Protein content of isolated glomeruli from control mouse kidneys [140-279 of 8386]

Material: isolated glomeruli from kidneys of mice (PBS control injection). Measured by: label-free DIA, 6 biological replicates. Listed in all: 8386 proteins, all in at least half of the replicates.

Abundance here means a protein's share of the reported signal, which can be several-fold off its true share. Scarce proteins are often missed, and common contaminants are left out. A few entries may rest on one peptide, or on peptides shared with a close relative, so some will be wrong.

140. L-lactate dehydrogenase B chain (Ldhb) — 0.12%
141. Large ribosomal subunit protein eL18 (Rpl18) — 0.12%
142. Clathrin heavy chain 1 (Cltc) — 0.12%
143. Four and a half LIM domains protein 2 (Fhl2) — 0.12%
144. Hemoglobin subunit beta-1 (Hbb-b1) — 0.12%
145. Sorbin and SH3 domain-containing protein 2 (Sorbs2) — 0.12%
146. Histone H2A.Z (H2az1/H2az2) — 0.12%
147. Annexin A2 (Anxa2) — 0.12%
148. Tubulin beta-4B chain (Tubb4b) — 0.12%
149. Cytochrome c oxidase subunit 5B, mitochondrial (Cox5b) — 0.12%
150. Small ribosomal subunit protein uS13 (Rps18) — 0.12%
151. Cytochrome c oxidase subunit 7A2, mitochondrial (Cox7a2) — 0.11%
152. Pyruvate dehydrogenase E1 component subunit beta, mitochondrial (Pdhb) — 0.11%
153. Enoyl-CoA hydratase, mitochondrial (Echs1) — 0.11%
154. Beta-2-syntrophin (Sntb2) — 0.11%
155. Protein disulfide-isomerase (P4hb) — 0.11%
156. Cytochrome b5 (Cyb5a) — 0.11%
157. Prohibitin-2 (Phb2) — 0.11%
158. ATP synthase F(0) complex subunit e, mitochondrial (Atp5me) — 0.11%
159. Tubulin alpha-1B chain (Tuba1b) — 0.11%
160. Myosin light chain 6B (Myl6b) — 0.11%
161. Large ribosomal subunit protein eL13 (Rpl13) — 0.11%
162. Dihydrolipoyllysine-residue acetyltransferase component of pyruvate dehydrogenase complex, mitochondrial (Dlat) — 0.11%
163. Large ribosomal subunit protein uL11 (Rpl12) — 0.11%
164. Talin-1 (Tln1) — 0.11%
165. Tropomyosin alpha-1 chain (Tpm1) — 0.11%
166. Guanine nucleotide-binding protein G(I)/G(S)/G(T) subunit beta-1 (Gnb1) — 0.11%
167. Apolipoprotein E (Apoe) — 0.11%
168. Acyl-CoA-binding protein (Dbi) — 0.11%
169. NADH dehydrogenase [ubiquinone] 1 alpha subcomplex subunit 8 (Ndufa8) — 0.11%
170. Potassium-transporting ATPase alpha chain 1 (Atp4a) — 0.11%
171. Small ribosomal subunit protein eS6 (Rps6) — 0.11%
172. Alpha-enolase (Eno1) — 0.1%
173. Alpha-actinin-1 (Actn1) — 0.1%
174. Tropomodulin-3 (Tmod3) — 0.1%
175. EH domain-containing protein 3 (Ehd3) — 0.1%
176. Isovaleryl-CoA dehydrogenase, mitochondrial (Ivd) — 0.1%
177. Tensin-2 (Tns2) — 0.1%
178. Superoxide dismutase [Mn], mitochondrial (Sod2) — 0.1%
179. Heterogeneous nuclear ribonucleoprotein A3 (Hnrnpa3) — 0.1%
180. Small ribosomal subunit protein uS5 (Rps2) — 0.1%
181. Polyadenylate-binding protein 1 (Pabpc1) — 0.1%
182. Sterol carrier protein 2 (Scp2) — 0.1%
183. Dihydrolipoyllysine-residue succinyltransferase component of 2-oxoglutarate dehydrogenase complex, mitochondrial (Dlst) — 0.1%
184. Large ribosomal subunit protein uL30 (Rpl7) — 0.1%
185. Cytochrome b-c1 complex subunit 8 (Uqcrq) — 0.1%
186. Prohibitin 1 (Phb1) — 0.1%
187. Succinate--CoA ligase [ADP-forming] subunit beta, mitochondrial (Sucla2) — 0.099%
188. Pyruvate dehydrogenase E1 component subunit alpha, somatic form, mitochondrial (Pdha1) — 0.099%
189. ATP synthase F(0) complex subunit f, mitochondrial (Atp5mf) — 0.099%
190. Ras-related protein Rab-11B (Rab11b) — 0.097%
191. Laminin subunit beta-2 (Lamb2) — 0.097%
192. Basigin (Bsg) — 0.096%
193. Large ribosomal subunit protein uL15 (Rpl27a) — 0.095%
194. V-type proton ATPase catalytic subunit A (Atp6v1a) — 0.095%
195. Choline dehydrogenase, mitochondrial (Chdh) — 0.094%
196. MICOS complex subunit Mic60 (Immt) — 0.094%
197. Succinate--CoA ligase [GDP-forming] subunit beta, mitochondrial (Suclg2) — 0.094%
198. MICOS complex subunit Mic19 (Chchd3) — 0.093%
199. NADH dehydrogenase [ubiquinone] 1 alpha subcomplex subunit 6 (Ndufa6) — 0.092%
200. Heterochromatin protein 1-binding protein 3 (Hp1bp3) — 0.091%
201. Apoptosis-inducing factor 1, mitochondrial (Aifm1) — 0.091%
202. Lamin-B1 (Lmnb1) — 0.09%
203. ATP synthase F(1) complex subunit gamma, mitochondrial (Atp5f1c) — 0.089%
204. Transforming protein RhoA (Rhoa) — 0.089%
205. Small ribosomal subunit protein uS11 (Rps14) — 0.088%
206. Isocitrate dehydrogenase [NADP] cytoplasmic (Idh1) — 0.087%
207. DnaJ homolog subfamily C member 10 (Dnajc10) — 0.087%
208. Small ribosomal subunit protein eS4 (Rps4x) — 0.087%
209. NAD(P) transhydrogenase, mitochondrial (Nnt) — 0.086%
210. Macrophage migration inhibitory factor (Mif) — 0.086%
211. ATP synthase peripheral stalk subunit F6, mitochondrial (Atp5pf) — 0.086%
212. Trifunctional enzyme subunit beta, mitochondrial (Hadhb) — 0.085%
213. Collagen alpha-1(VI) chain (Col6a1) — 0.085%
214. 3-hydroxyisobutyrate dehydrogenase, mitochondrial (Hibadh) — 0.085%
215. Acyl-coenzyme A thioesterase 13 (Acot13) — 0.084%
216. Heterogeneous nuclear ribonucleoprotein U (Hnrnpu) — 0.084%
217. Peroxisomal bifunctional enzyme (Ehhadh) — 0.084%
218. Amino acid transporter heavy chain SLC3A2 (Slc3a2) — 0.083%
219. Tight junction protein 1 (Tjp1) — 0.083%
220. Sorbitol dehydrogenase (Sord) — 0.083%
221. Cofilin-1 (Cfl1) — 0.082%
222. Glutathione hydrolase 1 proenzyme (Ggt1) — 0.082%
223. Heterogeneous nuclear ribonucleoprotein M (Hnrnpm) — 0.082%
224. Large ribosomal subunit protein eL27 (Rpl27) — 0.081%
225. Hemoglobin subunit beta-2 (Hbb-b2) — 0.081%
226. Fibronectin (Fn1) — 0.08%
227. Adenylate kinase 4, mitochondrial (Ak4) — 0.08%
228. Nephrin (Nphs1) — 0.079%
229. Citrate synthase, mitochondrial (Cs) — 0.077%
230. Large ribosomal subunit protein eL15 (Rpl15) — 0.077%
231. Fumarate hydratase, mitochondrial (Fh) — 0.077%
232. Dihydropyrimidinase-related protein 2 (Dpysl2) — 0.077%
233. Heat shock-related 70 kDa protein 2 (Hspa2) — 0.077%
234. Peroxiredoxin-6 (Prdx6) — 0.077%
235. NADH dehydrogenase [ubiquinone] 1 beta subcomplex subunit 2, mitochondrial (Ndufb2) — 0.076%
236. Galactose-3-O-sulfotransferase 4 (Gal3st4) — 0.076%
237. L-lactate dehydrogenase A chain (Ldha) — 0.076%
238. 14-3-3 protein zeta/delta (Ywhaz) — 0.076%
239. Large ribosomal subunit protein eL14 (Rpl14) — 0.075%
240. Large ribosomal subunit protein eL31 (Rpl31) — 0.075%
241. Src substrate cortactin (Cttn) — 0.075%
242. Catalase (Cat) — 0.075%
243. Nucleolin (Ncl) — 0.074%
244. Villin-1 (Vil1) — 0.074%
245. Large ribosomal subunit protein eL8 (Rpl7a) — 0.074%
246. NADH dehydrogenase [ubiquinone] 1 beta subcomplex subunit 11, mitochondrial (Ndufb11) — 0.073%
247. Elongation factor 2 (Eef2) — 0.073%
248. Peptidyl-prolyl cis-trans isomerase B (Ppib) — 0.073%
249. Ras-related protein Rap-1A (Rap1a) — 0.073%
250. Low-density lipoprotein receptor-related protein 2 (Lrp2) — 0.073%
251. 14-3-3 protein beta/alpha (Ywhab) — 0.073%
252. Serine hydrolase BPHL (Bphl) — 0.073%
253. V-type proton ATPase subunit E 1 (Atp6v1e1) — 0.072%
254. Small ribosomal subunit protein uS4 (Rps9) — 0.072%
255. Long-chain fatty acid transport protein 2 (Slc27a2) — 0.072%
256. Cathepsin D (Ctsd) — 0.072%
257. Nidogen-2 (Nid2) — 0.072%
258. Tropomyosin alpha-4 chain (Tpm4) — 0.072%
259. Heterogeneous nuclear ribonucleoprotein K (Hnrnpk) — 0.072%
260. Endoplasmic reticulum chaperone BiP (Hspa5) — 0.072%
261. Renin-2 (Ren2) — 0.071%
262. Cytochrome c oxidase subunit 7C, mitochondrial (Cox7c) — 0.071%
263. NADH dehydrogenase [ubiquinone] flavoprotein 1, mitochondrial (Ndufv1) — 0.071%
264. Large ribosomal subunit protein uL4 (Rpl4) — 0.07%
265. Protein 4.1 (Epb41) — 0.07%
266. Pyruvate kinase PKM (Pkm) — 0.07%
267. Clathrin light chain B (Cltb) — 0.07%
268. F-actin-capping protein subunit alpha-1 (Capza1) — 0.069%
269. Tripeptidyl-peptidase 1 (Tpp1) — 0.069%
270. Large ribosomal subunit protein uL1 (Rpl10a) — 0.069%
271. Small ribosomal subunit protein uS9 (Rps16) — 0.069%
272. Large ribosomal subunit protein uL16 (Rpl10) — 0.068%
273. Large ribosomal subunit protein uL24 (Rpl26) — 0.068%
274. Laminin subunit beta-1 (Lamb1) — 0.068%
275. Dendrin (Ddn) — 0.068%
276. Ras-related protein Rab-7a (Rab7a) — 0.067%
277. Small ribosomal subunit protein eS8 (Rps8) — 0.067%
278. Small ribosomal subunit protein eS10 (Rps10) — 0.067%
279. Laminin subunit gamma-1 (Lamc1) — 0.067%